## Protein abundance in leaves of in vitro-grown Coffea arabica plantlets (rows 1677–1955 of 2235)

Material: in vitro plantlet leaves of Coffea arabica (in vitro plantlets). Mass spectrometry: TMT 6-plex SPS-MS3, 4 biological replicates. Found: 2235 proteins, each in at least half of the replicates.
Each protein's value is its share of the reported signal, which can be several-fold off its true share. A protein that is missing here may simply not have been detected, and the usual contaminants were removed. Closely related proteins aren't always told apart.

| id | name | organism | abundance (ppm) |
| --- | --- | --- | --- |
| CDP13029 | Probable ADP-ribosylation factor GTPase-activating protein AGD9 |  | 92 |
| P37829 | Fructokinase | Solanum tuberosum | 92 |
| CDP07461 |  |  | 91 |
| CDO97797 |  |  | 91 |
| CDP01025 | Patellin-6 |  | 91 |
| CDO97599 | Uncharacterized protein At5g49945 |  | 91 |
| CDO98376 | Actin-interacting protein 1-2 |  | 91 |
| CDP09361 | Phenylalanine--tRNA ligase alpha subunit, cytoplasmic |  | 91 |
| CDO99004 | ATP-dependent (S)-NAD(P)H-hydrate dehydratase |  | 91 |
| CDP01464 |  |  | 91 |
| CDP04919 |  |  | 91 |
| CDP09830 |  |  | 91 |
| psbF | Cytochrome b559 subunit beta | Marchantia polymorpha | 91 |
| CDP08539 |  |  | 91 |
| DDB1A | DNA damage-binding protein 1a | Arabidopsis thaliana | 90 |
| CDP01356 |  |  | 90 |
| CDP17099 | Probable polygalacturonase |  | 90 |
| CDP21497 | Anthocyanidin 3-O-glucoside 5-O-glucosyltransferase 1 |  | 90 |
| CDO97866 | Phospholipid:diacylglycerol acyltransferase 1 |  | 90 |
| CDO98630 | Protein REDOX 2 |  | 90 |
| CDP01568 | Nicotinamidase 1 |  | 90 |
| CDP03973 | Adrenodoxin-like protein 1, mitochondrial |  | 90 |
| CDO98179 |  |  | 90 |
| CDP04189 | Aspartic proteinase 36 |  | 89 |
| CDP15047 |  |  | 89 |
| CDP10278 |  |  | 89 |
| CDP10883 | Stearoyl-[acyl-carrier-protein] 9-desaturase, chloroplastic |  | 89 |
| CDP04908 | Protein BOLA4, chloroplastic/mitochondrial |  | 89 |
| CDP20109 | Sorting nexin 1 |  | 89 |
| MPP | Mitochondrial-processing peptidase subunit alpha | Solanum tuberosum | 89 |
| CDP03161 | WD-40 repeat-containing protein MSI4 |  | 88 |
| CDO98297 |  |  | 88 |
| CDP04965 |  |  | 88 |
| CDP00142 | Uncharacterized protein At2g39795, mitochondrial |  | 88 |
| CDP20925 | UDP-sugar pyrophosphorylase 1 |  | 88 |
| CDP03214 | Vacuolar protein sorting-associated protein 32 homolog 1 |  | 88 |
| CDP00553 |  |  | 87 |
| CDP13653 | Proteasome activator subunit 4 |  | 87 |
| GRF1 | 14-3-3-like protein GF14-6 | Zea mays | 87 |
| CDP11617 |  |  | 87 |
| CDP01135 | Ras-related protein Rab7 |  | 87 |
| PFP-ALPHA | Pyrophosphate--fructose 6-phosphate 1-phosphotransferase subunit alpha | Solanum tuberosum | 87 |
| CDP01620 |  |  | 86 |
| CDP03793 |  |  | 86 |
| O82013 | 17.3 kDa class II heat shock protein | Solanum peruvianum | 86 |
| CDP07760 | Thylakoid lumenal 19 kDa protein, chloroplastic |  | 86 |
| CDP18216 | Thioredoxin O1, mitochondrial |  | 85 |
| CDO97731 |  |  | 85 |
| CDP12050 |  |  | 85 |
| CDP06512 |  |  | 85 |
| CDP08056 | Mitogen-activated protein kinase 1 |  | 85 |
| CDP04540 |  |  | 85 |
| CDP16721 | Glycerophosphodiester phosphodiesterase GDPD1, chloroplastic |  | 85 |
| CDO98640 |  |  | 85 |
| CDP02479 |  |  | 84 |
| CDO98567 | E3 ubiquitin-protein ligase RING1 |  | 84 |
| CDP08884 | Probable cinnamyl alcohol dehydrogenase 1 |  | 84 |
| RPL30 | Large ribosomal subunit protein eL30 | Zea mays | 84 |
| CDP13572 |  |  | 84 |
| CDP01424 |  |  | 84 |
| CDP08529 | PITH domain-containing protein At3g04780 |  | 84 |
| CDO96958 |  |  | 84 |
| CDP13880 |  |  | 84 |
| ATPA | ATP synthase subunit alpha, mitochondrial | Nicotiana plumbaginifolia | 83 |
| CDO98788 | Beta-D-xylosidase 1 |  | 83 |
| CDP14544 |  |  | 83 |
| DRG2 | Developmentally-regulated G-protein 2 | Arabidopsis thaliana | 83 |
| CDP15575 |  |  | 83 |
| CDP18758 | Reticulon-like protein B8 |  | 83 |
| CDP11987 | Ras-related protein RABC1 |  | 83 |
| CDO97086 | Dynein assembly factor with WDR repeat domains 1 |  | 83 |
| CDP15439 | Probable small nuclear ribonucleoprotein G |  | 83 |
| CDP01209 | Adenine phosphoribosyltransferase 1, chloroplastic |  | 82 |
| CDP19334 | Cinnamoyl-CoA reductase 1 |  | 82 |
| CDP18161 |  |  | 82 |
| P54778 | 26S proteasome regulatory subunit 6B homolog | Solanum tuberosum | 82 |
| CDP00214 |  |  | 82 |
| GAPC1 | Glyceraldehyde-3-phosphate dehydrogenase GAPC1, cytosolic | Arabidopsis thaliana | 82 |
| CDP04582 |  |  | 81 |
| CDO98864 |  |  | 81 |
| GAD | Glutamate decarboxylase | Petunia hybrida | 81 |
| CDP01360 | Sterol carrier protein 2 |  | 81 |
| CDP13667 | SufE-like protein 1, chloroplastic/mitochondrial |  | 81 |
| CDP09144 | Alpha-glucan phosphorylase, H isozyme |  | 81 |
| CDP10562 | Sucrose-phosphatase 1 |  | 80 |
| CDP09514 |  |  | 80 |
| CDP02115 | GDSL esterase/lipase At5g14450 |  | 80 |
| CDP01317 | Subtilisin-like protease SBT3 |  | 80 |
| CDP07217 |  |  | 80 |
| CDP02981 | NADPH--cytochrome P450 reductase |  | 80 |
| CDO98831 |  |  | 79 |
| CDP12787 |  |  | 79 |
| P45582 | Beta-galactosidase | Asparagus officinalis | 79 |
| CDP15410 |  |  | 79 |
| CDP06912 | Ferredoxin-3, chloroplastic |  | 79 |
| CDP11605 | Caffeoylshikimate esterase |  | 79 |
| CDP15004 | 4-coumarate--CoA ligase-like 9 |  | 79 |
| CDO97575 |  |  | 79 |
| CDP17784 | Brefeldin A-inhibited guanine nucleotide-exchange protein 2 |  | 79 |
| CDP07527 | Glucose-6-phosphate isomerase, cytosolic 1 |  | 78 |
| CDP18199 | Allantoate deiminase 2 |  | 78 |
| CDP07263 | Protein PLASTID MOVEMENT IMPAIRED 1 |  | 78 |
| CDP18044 | Stress-related protein |  | 78 |
| MCCA | Methylcrotonoyl-CoA carboxylase subunit alpha, mitochondrial | Glycine max | 78 |
| CDO97773 | 15-cis-phytoene desaturase, chloroplastic/chromoplastic |  | 78 |
| CDP05940 | Probable protein phosphatase 2C 39 |  | 78 |
| COMT | Caffeic acid 3-O-methyltransferase | Coffea arabica | 77 |
| CDP09136 | Neutral ceramidase 1 |  | 77 |
| CDP16793 |  |  | 77 |
| rps8 | Small ribosomal subunit protein uS8c | Coffea arabica | 77 |
| CDP00000 |  |  | 77 |
| CDP17887 | 3-ketoacyl-CoA synthase 10 |  | 77 |
| PRO1 | Profilin-1 | Ricinus communis | 77 |
| CDP02257 | Uncharacterized protein At5g39570 |  | 76 |
| CDP11376 | Translation initiation factor IF-2, chloroplastic |  | 76 |
| CDP01521 |  |  | 76 |
| CDP13709 |  |  | 76 |
| CDO99406 | Probable voltage-gated potassium channel subunit beta |  | 76 |
| CDP17532 | Regulator of nonsense transcripts 1 homolog |  | 76 |
| CDP00215 | IAA-amino acid hydrolase ILR1-like 2 |  | 76 |
| CDP08440 |  |  | 76 |
| CDP04933 | 26S proteasome regulatory subunit 6A homolog |  | 76 |
| CDP00367 |  |  | 75 |
| CDP03767 |  |  | 75 |
| CDO96764 | Histidinol-phosphate aminotransferase, chloroplastic |  | 75 |
| CDP03995 | UDP-glycosyltransferase 74G1 |  | 75 |
| CDP04801 | Cytochrome b-c1 complex subunit 7 |  | 75 |
| CDP06731 | DnaJ protein P58IPK homolog B |  | 75 |
| CDP09239 | Glucan endo-1,3-beta-glucosidase 9 |  | 75 |
| CDP06132 |  |  | 74 |
| CC-1 | Cytochrome c | Oryza sativa | 74 |
| CDP04674 |  |  | 74 |
| CDO99244 |  |  | 74 |
| CDP14563 |  |  | 74 |
| CDP18893 | Phenylacetaldehyde reductase |  | 74 |
| CDP06090 | Tyrosine--tRNA ligase 1, cytoplasmic |  | 74 |
| CDP05954 |  |  | 74 |
| CDO97030 |  |  | 74 |
| CDO99714 | Probable dolichyl-diphosphooligosaccharide--protein glycosyltransferase subunit 3B |  | 74 |
| CDO98752 |  |  | 74 |
| CDP17032 | ABC transporter B family member 14 |  | 73 |
| CDP05088 | Polypyrimidine tract-binding protein homolog 2 |  | 73 |
| CDO97451 |  |  | 73 |
| CDP17955 | Metacaspase-4 |  | 73 |
| CDP10072 | 1-acyl-sn-glycerol-3-phosphate acyltransferase 2 |  | 73 |
| CDP07233 |  |  | 73 |
| CDP02600 |  |  | 73 |
| CDP00182 | Serine/arginine-rich splicing factor RSZ21 |  | 73 |
| CDO98119 | Biotin carboxyl carrier protein of acetyl-CoA carboxylase 1, chloroplastic |  | 73 |
| CDP17774 |  |  | 73 |
| CDP19504 | Aspartyl protease family protein At5g10770 |  | 73 |
| RPL10 | Large ribosomal subunit protein uL16 | Vitis riparia | 73 |
| CDP15782 | RNA-binding KH domain-containing protein PEPPER |  | 72 |
| CDO97809 | 17.4 kDa class III heat shock protein |  | 72 |
| CDP02869 | Vacuolar protein sorting-associated protein 53 A |  | 72 |
| CDP06876 | Bifunctional nitrilase/nitrile hydratase NIT4A |  | 72 |
| CDO96936 | Glycine-rich protein 2 |  | 71 |
| CDP18730 | Serine/threonine-protein phosphatase 5 |  | 71 |
| CDP01913 | Peptidyl-prolyl cis-trans isomerase Pin1 |  | 71 |
| CDP14325 | YTH domain-containing protein ECT2 |  | 71 |
| CDP18888 | Phenylacetaldehyde reductase |  | 71 |
| CDP15015 | Malate synthase, glyoxysomal |  | 70 |
| CDP13003 | AP-1 complex subunit mu-2 |  | 70 |
| CDP16699 |  |  | 70 |
| CDP01950 |  |  | 70 |
| PAF1 | Proteasome subunit alpha type-1 | Oryza sativa | 70 |
| CDP02809 |  |  | 70 |
| CDP19125 |  |  | 70 |
| CDP18853 | Protein TIC 55, chloroplastic |  | 69 |
| CDP07270 |  |  | 69 |
| CDP11274 |  |  | 69 |
| CDO98449 | Protein CASP |  | 69 |
| CDO98839 | Probable acylpyruvase FAHD1, mitochondrial |  | 69 |
| CDP06647 | Probable histone H2A.1 |  | 69 |
| CDP03347 | Aldehyde dehydrogenase family 2 member C4 |  | 69 |
| CDP16334 | Probable pre-mRNA-splicing factor ATP-dependent RNA helicase DEAH2 |  | 69 |
| CDP17361 | Uncharacterized protein At5g01610 |  | 68 |
| CDP04162 |  |  | 68 |
| CDP19306 |  |  | 68 |
| CDP01496 |  |  | 68 |
| CDP09954 | Small heat shock protein, chloroplastic |  | 67 |
| CDP14701 | Tetrahydrocannabinolic acid synthase |  | 67 |
| CDP01161 |  |  | 67 |
| CDP07350 | Probable nucleoredoxin 1-2 |  | 67 |
| CDO99818 | Probable small nuclear ribonucleoprotein F |  | 66 |
| CDP16283 |  |  | 66 |
| CDP07557 | Anthocyanidin 3-O-glucosyltransferase 5 |  | 66 |
| CDP03270 | Golgin candidate 1 |  | 66 |
| CDP11011 |  |  | 66 |
| CDP11000 | DEAD-box ATP-dependent RNA helicase 21 |  | 65 |
| CDO97753 | O-fucosyltransferase 29 |  | 65 |
| CDO99219 |  |  | 65 |
| CDP20599 | Probable prolyl 4-hydroxylase 6 |  | 65 |
| CDP19957 | Probable pectate lyase 22 |  | 65 |
| CDO99735 |  |  | 65 |
| CDP07714 | Thioredoxin-like protein Clot |  | 65 |
| CDP02789 | Ultraviolet-B receptor UVR8 |  | 65 |
| CDP07414 | 5'-3' exoribonuclease 3 |  | 65 |
| CDP02620 | RuvB-like protein 1 |  | 65 |
| CDO97146 |  |  | 64 |
| FBA2 | Fructose-bisphosphate aldolase 2, chloroplastic | Arabidopsis thaliana | 64 |
| CDP06176 |  |  | 64 |
| CDP19157 | Vacuolar protein sorting-associated protein 20 homolog 2 |  | 64 |
| CDP01191 |  |  | 64 |
| CDO98878 |  |  | 64 |
| CDO97932 | Serine/threonine protein phosphatase 2A 55 kDa regulatory subunit B beta isoform |  | 64 |
| CDP09158 | Beta-D-xylosidase 1 |  | 64 |
| CDO97106 |  |  | 64 |
| CDP14314 |  |  | 63 |
| CDP01760 | Eukaryotic translation initiation factor 6-1 |  | 63 |
| CDP17872 | Probable cytosolic oligopeptidase A |  | 63 |
| CDO99144 |  |  | 63 |
| CDP08676 | Dynamin-related protein 5A |  | 63 |
| CDP02507 |  |  | 63 |
| CDP09469 | Nuclear pore complex protein NUP62 |  | 63 |
| CDP08979 |  |  | 63 |
| CDP10945 | Proteasome subunit beta type-3-A |  | 63 |
| psaA | Photosystem I P700 chlorophyll a apoprotein A1 | Liriodendron tulipifera | 63 |
| CDP03395 | Heme-binding-like protein At3g10130, chloroplastic |  | 63 |
| CDP07840 |  |  | 63 |
| CDP07456 | Purple acid phosphatase |  | 63 |
| CDP17028 | Pto-interacting protein 1 |  | 62 |
| CDP02788 | 14-3-3-like protein GF14-C |  | 62 |
| CDP02332 | COP9 signalosome complex subunit 7 |  | 62 |
| CDP17110 |  |  | 62 |
| CDO99587 |  |  | 62 |
| CDP10110 | FT-interacting protein 3 |  | 62 |
| CDP20799 |  |  | 62 |
| CDP12495 | DExH-box ATP-dependent RNA helicase DExH10 |  | 62 |
| CDP20867 | SH3 domain-containing protein 2 |  | 62 |
| CDP04953 | 60S ribosomal protein L13-2 |  | 62 |
| CDP12845 | Nucleolin 1 |  | 62 |
| CDP10913 | 2-methylene-furan-3-one reductase |  | 61 |
| CDO97275 | Vacuolar-sorting receptor 3 |  | 61 |
| CDP10177 |  |  | 61 |
| CDP13244 | Alpha-galactosidase |  | 61 |
| CDP10289 | Probable aldo-keto reductase 2 |  | 61 |
| CDO96937 | Translocase of chloroplast 108, chloroplastic |  | 61 |
| CDP11603 |  |  | 61 |
| CDO97020 | Bifunctional phosphatase IMPL2, chloroplastic |  | 61 |
| CDP14006 | 60S ribosomal protein L35a-3 |  | 61 |
| CDP05766 |  |  | 60 |
| CDP16255 |  |  | 60 |
| CDP11954 | Eukaryotic translation initiation factor 3 subunit I |  | 60 |
| CDP09135 | Tubulin beta-8 chain |  | 60 |
| CDP06806 | UDP-glucuronic acid decarboxylase 4 |  | 60 |
| CDP11707 | Phosphomevalonate kinase, peroxisomal |  | 60 |
| CDP04680 | Ent-kaur-16-ene synthase, chloroplastic |  | 60 |
| SIR1 | Sulfite reductase 1 [ferredoxin], chloroplastic | Nicotiana tabacum | 60 |
| P31082 | Stromal 70 kDa heat shock-related protein, chloroplastic | Cucurbita maxima | 59 |
| CDP22170 |  |  | 59 |
| CDP04705 |  |  | 59 |
| CDO97425 | Peroxisomal (S)-2-hydroxy-acid oxidase GLO3 |  | 59 |
| CDP06521 | Acetyl-coenzyme A carboxylase carboxyl transferase subunit alpha, chloroplastic |  | 59 |
| CDP03636 |  |  | 58 |
| CDP05879 | Beta-glucosidase 18 |  | 58 |
| AGD2 | Probable LL-diaminopimelate aminotransferase, chloroplastic | Oryza sativa | 58 |
| CDP15058 |  |  | 58 |
| Os08g0327400 | Enoyl-[acyl-carrier-protein] reductase [NADH] 1, chloroplastic | Oryza sativa | 58 |
| CDP09748 | Probable glutathione peroxidase 8 |  | 58 |
| CDP18459 | Glycerophosphodiester phosphodiesterase GDPD6 |  | 58 |
| CDP01433 | Acyl-coenzyme A oxidase 2, peroxisomal |  | 58 |
| CDP20502 | 60S ribosomal protein L32-1 |  | 58 |
| CDP11965 | TOM1-like protein 3 |  | 58 |
| CDP09412 | 40S ribosomal protein S7 |  | 58 |
| CDP08196 |  |  | 57 |
| CDP19641 | 18.2 kDa class I heat shock protein |  | 57 |
| CDP05080 | Spermine synthase |  | 57 |
| CDO96913 | GDSL esterase/lipase At1g29670 |  | 57 |
| CDP13691 | ER membrane protein complex subunit 8/9 homolog |  | 57 |
| CDP20019 | Tubulin-folding cofactor C |  | 56 |
| CDP05778 | Tryptophan synthase beta chain 2, chloroplastic |  | 56 |
| CDP08704 | Hydroquinone glucosyltransferase |  | 56 |
| ATPB | ATP synthase subunit beta, mitochondrial | Daucus carota | 56 |
| CDP17801 |  |  | 56 |
| CDP05422 |  |  | 56 |
| CDP14176 | Protein FATTY ACID EXPORT 1, chloroplastic |  | 56 |
| CDP20490 | Eukaryotic translation initiation factor 2 subunit beta |  | 55 |
| CDP04010 | Mitochondrial import receptor subunit TOM40-1 |  | 55 |